Daphnia magna APZ42_024491 Propionyl-CoA carboxylase beta chain, mitochondrial [A0A0P5ITM0]

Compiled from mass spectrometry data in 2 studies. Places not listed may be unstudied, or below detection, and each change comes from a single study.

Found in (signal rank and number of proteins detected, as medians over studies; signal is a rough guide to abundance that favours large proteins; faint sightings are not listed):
• whole body; #630 of 4400 (1 study)
• gut; #800 of 5000 (1 study)
• whole organism; #580 of 2300 (1 study)